Oryza sativa 3-hydroxyacyl-[acyl-carrier-protein] dehydratase (Os05g0435700) [A0A0P0WMU9]

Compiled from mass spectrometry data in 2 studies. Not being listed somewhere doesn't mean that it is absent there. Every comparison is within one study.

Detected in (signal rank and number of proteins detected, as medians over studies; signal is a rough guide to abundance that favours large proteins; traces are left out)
• seed | no. 2500 of 6000 (1 study)
• leaf | no. 3800 of 7800 (1 study)
• shoot | no. 2900 of 4300 (1 study)

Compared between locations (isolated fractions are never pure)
• seed vs leaf, in Oryza sativa: 1.6-fold higher (n=3)